PMS1 (DNA mismatch repair protein PMS1) in Saccharomyces cerevisiae

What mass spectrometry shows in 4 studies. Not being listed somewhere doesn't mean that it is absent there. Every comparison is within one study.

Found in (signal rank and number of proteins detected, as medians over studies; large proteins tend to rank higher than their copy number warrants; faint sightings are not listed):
  cultured cells — rank 2800 of 4400 (2 studies, 2600 to 3000)

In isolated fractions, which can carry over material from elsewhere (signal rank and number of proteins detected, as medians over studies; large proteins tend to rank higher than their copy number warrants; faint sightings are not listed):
  cultured cells, chromatin — rank 310 of 4600 (1 study)

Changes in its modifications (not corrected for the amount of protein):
  S408 phosphorylation (P14242): 8 days of starvation vs exponential growth, both untreated [Saccharomyces cerevisiae cells grown in SD medium]: quantified only in day 8 untreated (n=3)